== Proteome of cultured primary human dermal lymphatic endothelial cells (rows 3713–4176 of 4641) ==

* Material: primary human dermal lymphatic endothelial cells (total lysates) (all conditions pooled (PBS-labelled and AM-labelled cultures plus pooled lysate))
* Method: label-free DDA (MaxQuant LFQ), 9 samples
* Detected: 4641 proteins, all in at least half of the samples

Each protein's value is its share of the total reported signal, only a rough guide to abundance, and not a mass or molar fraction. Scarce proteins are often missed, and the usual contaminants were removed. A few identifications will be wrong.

Gene name	Protein	Abundance (ppm)
PCMTD1	Protein-L-isoaspartate O-methyltransferase domain-containing protein 1	5.8
RAB2B	Ras-related protein Rab-2B	5.8
ENO2	Gamma-enolase	5.8
LRRC1	Leucine-rich repeat-containing protein 1	5.8
GSTZ1	Maleylacetoacetate isomerase	5.8
LYVE1	Lymphatic vessel endothelial hyaluronic acid receptor 1	5.8
MLF2	Myeloid leukemia factor 2	5.8
CCNK	Cyclin-K	5.8
CHMP2B	Charged multivesicular body protein 2b	5.8
ARL6IP4	ADP-ribosylation factor-like protein 6-interacting protein 4	5.8
H1-10	Histone H1.10	5.8
MYCBP2	E3 ubiquitin-protein ligase MYCBP2	5.7
DENND3	DENN domain-containing protein 3	5.7
ASF1A	Histone chaperone ASF1A	5.7
TAP2	Antigen peptide transporter 2	5.7
LEMD3	Inner nuclear membrane protein Man1	5.7
CUTA	Protein CutA	5.7
DNASE2	Deoxyribonuclease-2-alpha	5.7
CTIF	CBP80/20-dependent translation initiation factor	5.7
PROX1	Prospero homeobox protein 1	5.7
BRCC3	Lys-63-specific deubiquitinase BRCC36	5.7
UBE2J1	Ubiquitin-conjugating enzyme E2 J1	5.7
VPS51	Vacuolar protein sorting-associated protein 51 homolog	5.7
MAK16	Protein MAK16 homolog	5.7
GSTM2	Glutathione S-transferase Mu 2	5.7
MTRES1	Mitochondrial transcription rescue factor 1	5.7
TTYH3	Protein tweety homolog 3	5.7
INTS1	Integrator complex subunit 1	5.7
METTL3	N(6)-adenosine-methyltransferase catalytic subunit METTL3	5.7
HPF1	Histone PARylation factor 1	5.6
MAP4K2	Mitogen-activated protein kinase kinase kinase kinase 2	5.6
CARS2	Probable cysteine--tRNA ligase, mitochondrial	5.6
TIMP2	Metalloproteinase inhibitor 2	5.6
PTPN2	Tyrosine-protein phosphatase non-receptor type 2	5.6
NDUFB1	NADH dehydrogenase [ubiquinone] 1 beta subcomplex subunit 1	5.6
SENP3	Sentrin-specific protease 3	5.6
ARFIP2	Arfaptin-2	5.6
DNAJC16	DnaJ homolog subfamily C member 16	5.6
TCF4	Transcription factor 4	5.6
APPL2	DCC-interacting protein 13-beta	5.6
TBCEL	Tubulin-specific chaperone cofactor E-like protein	5.6
SLC7A1	High affinity cationic amino acid transporter 1	5.6
KANK2	KN motif and ankyrin repeat domain-containing protein 2	5.6
ACSL5	Long-chain-fatty-acid--CoA ligase 5	5.6
SVIP	Small VCP/p97-interacting protein	5.6
ACBD6	Acyl-CoA-binding domain-containing protein 6	5.5
ENDOG	Endonuclease G, mitochondrial	5.5
PPP6R2	Serine/threonine-protein phosphatase 6 regulatory subunit 2	5.5
NAXD	ATP-dependent (S)-NAD(P)H-hydrate dehydratase	5.5
GPR108	Protein GPR108	5.5
CAMKK2	Calcium/calmodulin-dependent protein kinase kinase 2	5.5
PRKAG1	5'-AMP-activated protein kinase subunit gamma-1	5.5
ATG2A	Autophagy-related protein 2 homolog A	5.5
MTCL1	Microtubule cross-linking factor 1	5.5
PREPL	Prolyl endopeptidase-like	5.5
CARD8	Caspase recruitment domain-containing protein 8	5.5
SLC7A5	Large neutral amino acids transporter small subunit 1	5.5
ACBD5	Acyl-CoA-binding domain-containing protein 5	5.5
DAXX	Death domain-associated protein 6	5.5
DOCK9	Dedicator of cytokinesis protein 9	5.5
COMMD10	COMM domain-containing protein 10	5.5
TRIM56	E3 ubiquitin-protein ligase TRIM56	5.5
PYCR3	Pyrroline-5-carboxylate reductase 3	5.5
FUCA1	Tissue alpha-L-fucosidase	5.5
DHRS7B	Dehydrogenase/reductase SDR family member 7B	5.5
METTL2B	tRNA N(3)-cytidine methyltransferase METTL2B	5.5
DNAJC1	DnaJ homolog subfamily C member 1	5.5
UBE2R2	Ubiquitin-conjugating enzyme E2 R2	5.4
XPC	DNA repair protein complementing XP-C cells	5.4
OCRL	Inositol polyphosphate 5-phosphatase OCRL	5.4
RGS3	Regulator of G-protein signaling 3	5.4
SMAP1	Stromal membrane-associated protein 1	5.4
ABCD1	ATP-binding cassette sub-family D member 1	5.4
RAF1	RAF proto-oncogene serine/threonine-protein kinase	5.4
METTL13	eEF1A lysine and N-terminal methyltransferase	5.4
RRP15	RRP15-like protein	5.4
PREB	Guanine nucleotide-exchange factor SEC12	5.4
CGGBP1	CGG triplet repeat-binding protein 1	5.4
KIAA2013	Uncharacterized protein KIAA2013	5.4
KRI1	Protein KRI1 homolog	5.3
GPAT4	Glycerol-3-phosphate acyltransferase 4	5.3
RUFY2	RUN and FYVE domain-containing protein 2	5.3
TRAPPC2L	Trafficking protein particle complex subunit 2-like protein	5.3
SMG1	Serine/threonine-protein kinase SMG1	5.3
PLSCR3	Phospholipid scramblase 3	5.3
MAD2L1	Mitotic spindle assembly checkpoint protein MAD2A	5.3
ABCG1	ATP-binding cassette sub-family G member 1	5.3
MCC	Colorectal mutant cancer protein	5.3
TNFRSF10A	Tumor necrosis factor receptor superfamily member 10A	5.3
SRPX	Sushi repeat-containing protein SRPX	5.3
EXOSC8	Exosome complex component RRP43	5.2
GLRX5	Glutaredoxin-related protein 5, mitochondrial	5.2
PHGDH	D-3-phosphoglycerate dehydrogenase	5.2
RIOK2	Serine/threonine-protein kinase RIO2	5.2
SLC2A3/SLC2A14	Solute carrier family 2, facilitated glucose transporter member 3	5.2
HEATR5A	HEAT repeat-containing protein 5A	5.2
VMA22	Vacuolar ATPase assembly protein VMA22	5.2
RRM2	Ribonucleoside-diphosphate reductase subunit M2	5.2
TOX4/TOX3	TOX high mobility group box family member 4	5.2
SLC38A10	Solute carrier family 38 member 10	5.2
WRNIP1	ATPase WRNIP1	5.2
WDR48	WD repeat-containing protein 48	5.2
STK3	Serine/threonine-protein kinase 3	5.2
DCP1A	mRNA-decapping enzyme 1A	5.2
SACS	Sacsin	5.2
FIBP	Acidic fibroblast growth factor intracellular-binding protein	5.2
VPS52	Vacuolar protein sorting-associated protein 52 homolog	5.1
POLR1B	DNA-directed RNA polymerase I subunit RPA2	5.1
TIMM21	Mitochondrial import inner membrane translocase subunit Tim21	5.1
COX7C	Cytochrome c oxidase subunit 7C, mitochondrial	5.1
SCAF11	Protein SCAF11	5.1
HEATR3	HEAT repeat-containing protein 3	5
NELFCD	Negative elongation factor C/D	5
SMYD2	N-lysine methyltransferase SMYD2	5
WDR45B	WD repeat domain phosphoinositide-interacting protein 3	5
SMN1	Survival motor neuron protein	5
GTF3C1	General transcription factor 3C polypeptide 1	5
CASKIN2	Caskin-2	5
ACSF3	Malonate--CoA ligase ACSF3, mitochondrial	5
POM121C	Nuclear envelope pore membrane protein POM 121C	5
COL6A1	Collagen alpha-1(VI) chain	5
RNF31	E3 ubiquitin-protein ligase RNF31	5
MED4	Mediator of RNA polymerase II transcription subunit 4	5
LRCH1	Leucine-rich repeat and calponin homology domain-containing protein 1	5
TRAPPC11	Trafficking protein particle complex subunit 11	5
MKRN2	E3 ubiquitin-protein ligase makorin-2	4.9
MMGT1	ER membrane protein complex subunit 5	4.9
RNF114	E3 ubiquitin-protein ligase RNF114	4.9
LRRC32	Transforming growth factor beta activator LRRC32	4.9
MRPS24	Small ribosomal subunit protein uS3m	4.9
NVL	Nuclear valosin-containing protein-like	4.9
SPAST	Spastin	4.9
AZGP1	Zinc-alpha-2-glycoprotein	4.9
REEP4	Receptor expression-enhancing protein 4	4.9
TP53I11	Tumor protein p53-inducible protein 11	4.9
VIRMA	Protein virilizer homolog	4.9
POLR2G	DNA-directed RNA polymerase II subunit RPB7	4.9
NFU1	NFU1 iron-sulfur cluster scaffold homolog, mitochondrial	4.9
PCID2	PCI domain-containing protein 2	4.9
MAST4	Microtubule-associated serine/threonine-protein kinase 4	4.9
ADPRH	ADP-ribosylhydrolase ARH1	4.9
TACSTD2	Tumor-associated calcium signal transducer 2	4.9
RPL7L1	Ribosomal protein uL30-like	4.9
RFC3	Replication factor C subunit 3	4.8
ANAPC7	Anaphase-promoting complex subunit 7	4.8
RFC1	Replication factor C subunit 1	4.8
MFSD10	Major facilitator superfamily domain-containing protein 10	4.8
VAV2	Guanine nucleotide exchange factor VAV2	4.8
TRMT6	tRNA (adenine(58)-N(1))-methyltransferase non-catalytic subunit TRM6	4.8
PIH1D1	PIH1 domain-containing protein 1	4.8
NDUFB8	NADH dehydrogenase [ubiquinone] 1 beta subcomplex subunit 8, mitochondrial	4.8
MAP2K6	Dual specificity mitogen-activated protein kinase kinase 6	4.8
TBC1D22B	TBC1 domain family member 22B	4.8
SLC25A29	Mitochondrial basic amino acids transporter	4.8
GGCX	Vitamin K-dependent gamma-carboxylase	4.8
RRP9	U3 small nucleolar RNA-interacting protein 2	4.8
DDX52	Probable ATP-dependent RNA helicase DDX52	4.8
MAN2B2	Epididymis-specific alpha-mannosidase	4.8
GNG11	Guanine nucleotide-binding protein G(I)/G(S)/G(O) subunit gamma-11	4.8
RABL3	Rab-like protein 3	4.8
STK38L	Serine/threonine-protein kinase 38-like	4.8
TIMP3	Metalloproteinase inhibitor 3	4.8
EPM2AIP1	EPM2A-interacting protein 1	4.7
AAGAB	Alpha- and gamma-adaptin-binding protein p34	4.7
KIAA1217	Sickle tail protein homolog	4.7
COL14A1	Collagen alpha-1(XIV) chain	4.7
PLVAP	Plasmalemma vesicle-associated protein	4.7
IQGAP3	Ras GTPase-activating-like protein IQGAP3	4.7
VPS53	Vacuolar protein sorting-associated protein 53 homolog	4.7
TPST2	Protein-tyrosine sulfotransferase 2	4.7
LDLRAP1	Low density lipoprotein receptor adapter protein 1	4.7
HYI	Putative hydroxypyruvate isomerase	4.7
ARHGAP35	Rho GTPase-activating protein 35	4.7
PRPF38B	Pre-mRNA-splicing factor 38B	4.7
NKRF	NF-kappa-B-repressing factor	4.7
MECR	Enoyl-[acyl-carrier-protein] reductase, mitochondrial	4.7
WDR13	WD repeat-containing protein 13	4.7
BOK	Bcl-2-related ovarian killer protein	4.7
CKS1B	Cyclin-dependent kinases regulatory subunit 1	4.7
PNKP	Bifunctional polynucleotide phosphatase/kinase	4.7
GCLC	Glutamate--cysteine ligase catalytic subunit	4.7
DMTN	Dematin	4.7
SOX4	Transcription factor SOX-4	4.7
UBL4A	Ubiquitin-like protein 4A	4.7
BCKDK	Branched-chain alpha-ketoacid dehydrogenase kinase	4.7
CACNA2D1	Voltage-dependent calcium channel subunit alpha-2/delta-1	4.7
CGNL1	Cingulin-like protein 1	4.7
UBR5	E3 ubiquitin-protein ligase UBR5	4.7
MOCS2	Molybdopterin synthase catalytic subunit	4.7
C1QTNF5	Complement C1q tumor necrosis factor-related protein 5	4.7
THUMPD3	tRNA (guanine(6)-N(2))-methyltransferase THUMP3	4.6
ARPIN	Arpin	4.6
ZGPAT	Zinc finger CCCH-type with G patch domain-containing protein	4.6
NDUFAF3	NADH dehydrogenase [ubiquinone] 1 alpha subcomplex assembly factor 3	4.6
DNAJC21	DnaJ homolog subfamily C member 21	4.6
CCDC177	Coiled-coil domain-containing protein 177	4.6
UCK2	Uridine-cytidine kinase 2	4.6
PEX5	Peroxisomal targeting signal 1 receptor	4.6
UBR1	E3 ubiquitin-protein ligase UBR1	4.6
CXADR	Coxsackievirus and adenovirus receptor	4.6
SUPV3L1	ATP-dependent RNA helicase SUPV3L1, mitochondrial	4.6
TMEM70	Transmembrane protein 70, mitochondrial	4.6
EIF1AD	Probable RNA-binding protein EIF1AD	4.6
TIMMDC1	Complex I assembly factor TIMMDC1, mitochondrial	4.5
RRP1B	Ribosomal RNA processing protein 1 homolog B	4.5
BABAM2	BRISC and BRCA1-A complex member 2	4.5
GALK2	N-acetylgalactosamine kinase	4.5
RASAL2	Ras GTPase-activating protein nGAP	4.5
CHCHD6	MICOS complex subunit MIC25	4.5
PEX3	Peroxisomal biogenesis factor 3	4.5
PKP2	Plakophilin-2	4.5
MAP3K20	Mitogen-activated protein kinase kinase kinase 20	4.5
ZMYND8	MYND-type zinc finger-containing chromatin reader ZMYND8	4.5
TFB1M	Dimethyladenosine transferase 1, mitochondrial	4.5
KIF3B/KIF3C	Kinesin-like protein KIF3B	4.5
WIPI2	WD repeat domain phosphoinositide-interacting protein 2	4.5
ITPKB	Inositol-trisphosphate 3-kinase B	4.5
CD276	CD276 antigen	4.5
MINK1	Misshapen-like kinase 1	4.5
FGD4	FYVE, RhoGEF and PH domain-containing protein 4	4.4
PPP6R1	Serine/threonine-protein phosphatase 6 regulatory subunit 1	4.4
INPP5K	Inositol polyphosphate 5-phosphatase K	4.4
STX11	Syntaxin-11	4.4
TMEM222	Transmembrane protein 222	4.4
CEACAM1	Cell adhesion molecule CEACAM1	4.4
CELF2	CUGBP Elav-like family member 2	4.4
ATG16L1	Autophagy-related protein 16-1	4.4
EEFSEC	Selenocysteine-specific elongation factor	4.4
DVL3	Segment polarity protein dishevelled homolog DVL-3	4.4
PAPLN	Papilin	4.4
ALDH1A2	Retinal dehydrogenase 2	4.4
RECK	Reversion-inducing cysteine-rich protein with Kazal motifs	4.4
BRI3BP	BRI3-binding protein	4.4
RCOR1	REST corepressor 1	4.4
CCDC9	Coiled-coil domain-containing protein 9	4.4
FAM120B	Constitutive coactivator of peroxisome proliferator-activated receptor gamma	4.4
ERBIN	Erbin	4.4
GCAT	2-amino-3-ketobutyrate coenzyme A ligase, mitochondrial	4.4
CMBL	Carboxymethylenebutenolidase homolog	4.4
PDCD2L	Programmed cell death protein 2-like	4.4
ARAF	Serine/threonine-protein kinase A-Raf	4.4
TCEAL4	Transcription elongation factor A protein-like 4	4.4
KIF4A	Chromosome-associated kinesin KIF4A	4.3
NFIC	Nuclear factor 1 C-type	4.3
RAB31	Ras-related protein Rab-31	4.3
CNPY3	Protein canopy homolog 3	4.3
TMEM14C	Transmembrane protein 14C	4.3
NEXN	Nexilin	4.3
ISY1	Pre-mRNA-splicing factor ISY1 homolog	4.3
UVRAG	UV radiation resistance-associated gene protein	4.3
PIGU	GPI-anchor transamidase component PIGU	4.3
LIG1	DNA ligase 1	4.3
FBN1	Fibrillin-1	4.3
NGDN	Neuroguidin	4.3
MRPL51	Large ribosomal subunit protein mL51	4.3
MEF2D	Myocyte-specific enhancer factor 2D	4.3
DCAKD	Dephospho-CoA kinase domain-containing protein	4.3
TBC1D24	TBC1 domain family member 24	4.3
NMNAT1	Nicotinamide/nicotinic acid mononucleotide adenylyltransferase 1	4.3
TRIM26	Tripartite motif-containing protein 26	4.3
BNIP3L	BCL2/adenovirus E1B 19 kDa protein-interacting protein 3-like	4.3
LPCAT2	Lysophosphatidylcholine acyltransferase 2	4.3
PTPN14	Tyrosine-protein phosphatase non-receptor type 14	4.3
C8orf33	UPF0488 protein C8orf33	4.3
ZC3HC1	Zinc finger C3HC-type protein 1	4.3
SUGP1	SURP and G-patch domain-containing protein 1	4.3
RANBP9	Ran-binding protein 9	4.3
NELFA	Negative elongation factor A	4.3
PPWD1	Peptidylprolyl isomerase domain and WD repeat-containing protein 1	4.2
UPRT	Uracil phosphoribosyltransferase homolog	4.2
STARD3NL	STARD3 N-terminal-like protein	4.2
PAXX	Protein PAXX	4.2
ORMDL3/ORMDL1/ORMDL2	ORM1-like protein 3	4.2
PUDP	Pseudouridine-5'-phosphatase	4.2
WDR70	WD repeat-containing protein 70	4.2
MSI2	RNA-binding protein Musashi homolog 2	4.2
LYRM7	Complex III assembly factor LYRM7	4.2
AKTIP	AKT-interacting protein	4.2
OGFOD1	Prolyl 3-hydroxylase OGFOD1	4.2
DTD1	D-aminoacyl-tRNA deacylase 1	4.2
ADAMTSL1	ADAMTS-like protein 1	4.2
MTHFS	5-formyltetrahydrofolate cyclo-ligase	4.2
HDHD2	Haloacid dehalogenase-like hydrolase domain-containing protein 2	4.2
ANAPC2	Anaphase-promoting complex subunit 2	4.2
AK6	Adenylate kinase isoenzyme 6	4.2
RIMOC1	RAB7A-interacting MON1-CCZ1 complex subunit 1	4.1
TBC1D17	TBC1 domain family member 17	4.1
AAR2	Protein AAR2 homolog	4.1
NMI	N-myc-interactor	4.1
OXSM	3-oxoacyl-[acyl-carrier-protein] synthase, mitochondrial	4.1
TNFRSF10B	Tumor necrosis factor receptor superfamily member 10B	4.1
PRPF38A	Pre-mRNA-splicing factor 38A	4.1
SLC30A7	Zinc transporter 7	4.1
SPAG1	Sperm-associated antigen 1	4.1
UBR7	Putative E3 ubiquitin-protein ligase UBR7	4.1
LPGAT1	Acyl-CoA:lysophosphatidylglycerol acyltransferase 1	4.1
SOX17	Transcription factor SOX-17	4.1
UTP18	U3 small nucleolar RNA-associated protein 18 homolog	4.1
RAPGEF2	Rap guanine nucleotide exchange factor 2	4.1
WAPL	Wings apart-like protein homolog	4.1
TXNDC15	Thioredoxin domain-containing protein 15	4.1
MCAT	Malonyl-CoA-acyl carrier protein transacylase, mitochondrial	4.1
CDKN2A	Cyclin-dependent kinase inhibitor 2A	4.1
ATP11C	Phospholipid-transporting ATPase IG	4.1
PTRH1	Peptidyl-tRNA hydrolase	4.1
MED24	Mediator of RNA polymerase II transcription subunit 24	4
C11orf54	Ester hydrolase C11orf54	4
ADAM15	Disintegrin and metalloproteinase domain-containing protein 15	4
STX10	Syntaxin-10	4
ETNK1	Ethanolamine kinase 1	4
LDAH	Lipid droplet-associated hydrolase	4
CENPE	Centromere-associated protein E	4
SYNRG	Synergin gamma	4
SIRT5	NAD-dependent protein deacylase sirtuin-5, mitochondrial	4
CHM	Rab proteins geranylgeranyltransferase component A 1	4
CUSTOS	Protein CUSTOS	4
TIMM29	Mitochondrial import inner membrane translocase subunit Tim29	4
MRFAP1	MORF4 family-associated protein 1	4
HIF1AN	Hypoxia-inducible factor 1-alpha inhibitor	4
RING1	E3 ubiquitin-protein ligase RING1	4
WDFY3	WD repeat and FYVE domain-containing protein 3	4
SAMD4A	Protein Smaug homolog 1	4
NUDT14	Uridine diphosphate glucose pyrophosphatase NUDT14	4
SLC2A1	Solute carrier family 2, facilitated glucose transporter member 1	4
ERCC6L	DNA excision repair protein ERCC-6-like	4
CPSF4	Cleavage and polyadenylation specificity factor subunit 4	4
LYPLA2	Acyl-protein thioesterase 2	4
FKBP7	Peptidyl-prolyl cis-trans isomerase FKBP7	3.9
PLA2G15	Lysosomal phospholipase A and acyltransferase	3.9
TRAPPC2/TRAPPC2B	Trafficking protein particle complex subunit 2	3.9
FCHO2	F-BAR domain only protein 2	3.9
CCDC51	Mitochondrial potassium channel	3.9
CDKAL1	Threonylcarbamoyladenosine tRNA methylthiotransferase	3.9
PLAU	Urokinase-type plasminogen activator	3.9
VTI1A	Vesicle transport through interaction with t-SNAREs homolog 1A	3.9
PTPRA	Receptor-type tyrosine-protein phosphatase alpha	3.9
AK4	Adenylate kinase 4, mitochondrial	3.9
XXYLT1	Xyloside xylosyltransferase 1	3.9
RNF25	E3 ubiquitin-protein ligase RNF25	3.9
BRD3	Bromodomain-containing protein 3	3.9
NUDT15	Nucleotide triphosphate diphosphatase NUDT15	3.9
GNE	Bifunctional UDP-N-acetylglucosamine 2-epimerase/N-acetylmannosamine kinase	3.8
BLOC1S5	Biogenesis of lysosome-related organelles complex 1 subunit 5	3.8
GTF2H2C/GTF2H2	General transcription factor IIH subunit 2-like protein	3.8
SLC35E1	Solute carrier family 35 member E1	3.8
LIMD1	LIM domain-containing protein 1	3.8
TRIM32	E3 ubiquitin-protein ligase TRIM32	3.8
CDC42EP2	Cdc42 effector protein 2	3.8
CMTR1	Cap-specific mRNA (nucleoside-2'-O-)-methyltransferase 1	3.8
IFNGR1	Interferon gamma receptor 1	3.8
UEVLD	Ubiquitin-conjugating enzyme E2 variant 3	3.8
GOLGA7	Golgin subfamily A member 7	3.8
TXLNG	Gamma-taxilin	3.8
SNF8	Vacuolar-sorting protein SNF8	3.8
ANKHD1	Ankyrin repeat and KH domain-containing protein 1	3.8
PPM1B	Protein phosphatase 1B	3.8
LDLR	Low-density lipoprotein receptor	3.8
ADNP	Activity-dependent neuroprotector homeobox protein	3.8
SGPL1	Sphingosine-1-phosphate lyase 1	3.8
MROH1	Maestro heat-like repeat-containing protein family member 1	3.8
XRCC4	DNA repair protein XRCC4	3.8
GMPR	GMP reductase 1	3.8
MT-ND5	NADH-ubiquinone oxidoreductase chain 5	3.7
NCS1	Neuronal calcium sensor 1	3.7
OSBPL10	Oxysterol-binding protein-related protein 10	3.7
TASOR	Protein TASOR	3.7
IBA57	Iron-sulfur cluster assembly factor IBA57, mitochondrial	3.7
MINDY3	Ubiquitin carboxyl-terminal hydrolase MINDY-3	3.7
MYO10	Unconventional myosin-X	3.7
KIAA1191	Putative monooxygenase p33MONOX	3.7
STRIP1	Striatin-interacting protein 1	3.7
SLC30A1	Proton-coupled zinc antiporter SLC30A1	3.7
RDH13	Retinol dehydrogenase 13	3.7
XAB2	Pre-mRNA-splicing factor SYF1	3.7
FRY	Protein furry homolog	3.7
RNF170	E3 ubiquitin-protein ligase RNF170	3.7
NCOA7	Nuclear receptor coactivator 7	3.7
INTS4	Integrator complex subunit 4	3.7
DIDO1	Death-inducer obliterator 1	3.7
METTL16	RNA N(6)-adenosine-methyltransferase METTL16	3.7
BRAT1	Integrator complex assembly factor BRAT1	3.7
PPOX	Protoporphyrinogen oxidase	3.7
NENF	Neudesin	3.7
PI4KB	Phosphatidylinositol 4-kinase beta	3.6
GTF3C3	General transcription factor 3C polypeptide 3	3.6
NGLY1	Peptide-N(4)-(N-acetyl-beta-glucosaminyl)asparagine amidase	3.6
NOL4L	Nucleolar protein 4-like	3.6
TEX2	Testis-expressed protein 2	3.6
MPC2	Mitochondrial pyruvate carrier 2	3.6
TRMT1L	tRNA (guanine(27)-N(2))-dimethyltransferase	3.6
ELMOD2	ELMO domain-containing protein 2	3.6
MAN1A2	Mannosyl-oligosaccharide 1,2-alpha-mannosidase IB	3.6
SMG8	Nonsense-mediated mRNA decay factor SMG8	3.6
COQ9	Ubiquinone biosynthesis protein COQ9, mitochondrial	3.6
BRAP	BRCA1-associated protein	3.6
SLC27A3	Long-chain fatty acid transport protein 3	3.6
UPF3B	Regulator of nonsense transcripts 3B	3.6
TTC7B	Tetratricopeptide repeat protein 7B	3.6
PEAR1	Platelet endothelial aggregation receptor 1	3.6
RPS6KA4	Ribosomal protein S6 kinase alpha-4	3.6
GPR89B/GPR89A	Golgi pH regulator B	3.6
TLE3	Transducin-like enhancer protein 3	3.5
CTU2	Cytoplasmic tRNA 2-thiolation protein 2	3.5
ACAD8	Isobutyryl-CoA dehydrogenase, mitochondrial	3.5
CPQ	Carboxypeptidase Q	3.5
NAA30	N-alpha-acetyltransferase 30	3.5
FGF2	Fibroblast growth factor 2	3.5
IL32	Interleukin-32	3.5
YTHDF1	YTH domain-containing family protein 1	3.5
RRP7A	Ribosomal RNA-processing protein 7 homolog A	3.5
GLE1	mRNA export factor GLE1	3.5
MRPL10	Large ribosomal subunit protein uL10m	3.5
ITPRIP	Inositol 1,4,5-trisphosphate receptor-interacting protein	3.5
MRPS33	Small ribosomal subunit protein mS33	3.5
WDTC1	WD and tetratricopeptide repeats protein 1	3.5
INTS14	Integrator complex subunit 14	3.5
NUB1	NEDD8 ultimate buster 1	3.5
HARS2	Histidine--tRNA ligase, mitochondrial	3.5
RAPGEF1	Rap guanine nucleotide exchange factor 1	3.5
YIPF6	Protein YIPF6	3.5
TMF1	TATA element modulatory factor	3.4
MAP2	Microtubule-associated protein 2	3.4
ARR3	Arrestin-C	3.4
TCAF1	TRPM8 channel-associated factor 1	3.4
ZNF346	Zinc finger protein 346	3.4
KBTBD11	Kelch repeat and BTB domain-containing protein 11	3.4
AASS	Alpha-aminoadipic semialdehyde synthase, mitochondrial	3.4
FCHSD1	F-BAR and double SH3 domains protein 1	3.4
MCUB	Calcium uniporter regulatory subunit MCUb, mitochondrial	3.4
ZNFX1	NFX1-type zinc finger-containing protein 1	3.4
THSD4	Thrombospondin type-1 domain-containing protein 4	3.4
NOL10	Nucleolar protein 10	3.4
TMEM209	Transmembrane protein 209	3.4
CRYBG1	Beta/gamma crystallin domain-containing protein 1	3.4
FAM184B	Protein FAM184B	3.4
MRM3	rRNA methyltransferase 3, mitochondrial	3.4
STYX	Serine/threonine/tyrosine-interacting protein	3.4
INTS6	Integrator complex subunit 6	3.4
ALDH6A1	Methylmalonate-semialdehyde/malonate-semialdehyde dehydrogenase [acylating], mitochondrial	3.4
TGFB2	Transforming growth factor beta-2 proprotein	3.3
RHOT1	Mitochondrial Rho GTPase 1	3.3
FAS	Tumor necrosis factor receptor superfamily member 6	3.3
MXRA7	Matrix-remodeling-associated protein 7	3.3
PFN2	Profilin-2	3.3
METTL14	N(6)-adenosine-methyltransferase non-catalytic subunit METTL14	3.3
MOSPD2	Motile sperm domain-containing protein 2	3.3
COL4A1	Collagen alpha-1(IV) chain	3.3
WIPF1	WAS/WASL-interacting protein family member 1	3.3
DHX57	Putative ATP-dependent RNA helicase DHX57	3.3
LYZ	Lysozyme C	3.3
GPATCH8	G patch domain-containing protein 8	3.3
RANBP6	Ran-binding protein 6	3.3
TARS2	Threonine--tRNA ligase, mitochondrial	3.3
MZT2A/MZT2B	Mitotic-spindle organizing protein 2A	3.3
RRP8	Ribosomal RNA-processing protein 8	3.3
RINT1	RAD50-interacting protein 1	3.3
THEM4	Acyl-coenzyme A thioesterase THEM4	3.3
TIMM17A	Mitochondrial import inner membrane translocase subunit Tim17-A	3.2
LTV1	Protein LTV1 homolog	3.2
POMK	Protein O-mannose kinase	3.2
HIGD1A	HIG1 domain family member 1A, mitochondrial	3.2
PRKAR1B	cAMP-dependent protein kinase type I-beta regulatory subunit	3.2
WDR47	WD repeat-containing protein 47	3.2
LAMTOR2	Ragulator complex protein LAMTOR2	3.2